== Pseudomonas putida trpE Anthranilate synthase, component I ==

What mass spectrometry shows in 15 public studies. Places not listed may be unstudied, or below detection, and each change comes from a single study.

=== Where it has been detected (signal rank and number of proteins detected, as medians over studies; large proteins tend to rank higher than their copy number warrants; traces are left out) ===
  cultured cells  #310 of 2000 (15 studies, middle half 240 to 430)

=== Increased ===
  CRISPRi of PP_0812, PP_0815 vs control strain [Pseudomonas putida KT2440 isoprenol-producing CRISPRi strains]: 1.6x (n=3)
  CRISPRi of PP_0812, PP_1769 vs control strain [Pseudomonas putida KT2440 isoprenol-producing CRISPRi strains]: 1.6x (n=3)
  CRISPRi of PP_0813, PP_0814, PP_1769 vs control strain [Pseudomonas putida KT2440 isoprenol-producing CRISPRi strains]: 1.7x (n=3)

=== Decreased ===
  isoprenol vs no isoprenol [Pseudomonas putida KT2440 strain HGL0496 cultured in M9 glucose medium]: 1.6x (n=3)
  isoprenol vs no isoprenol [Pseudomonas putida KT2440 strain HGL0500 cultured in M9 glucose medium]: 1.8x (n=3)
  CRISPRi PP_0813+PP_0814+PP_0815 vs control strain [Pseudomonas putida KT2440 CRISPRi strains engineered for isoprenol production]: 1.7x (n=3)